TG 16:1_16:1_22:5

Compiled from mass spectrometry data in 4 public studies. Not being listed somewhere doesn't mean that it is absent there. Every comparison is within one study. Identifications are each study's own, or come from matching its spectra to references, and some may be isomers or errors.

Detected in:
MIA PaCa-2 cells (Homo sapiens); 1 study
blood plasma (Homo sapiens); 1 study
adipocyte spheroids (Homo sapiens); 1 study
lung (Mus musculus); 1 study
lung (Mus musculus with Mycobacterium tuberculosis); 1 study

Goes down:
12 weeks after Mycobacterium tuberculosis infection vs uninfected, in lung of adult female BALB/c mice: 1.7× (n=5)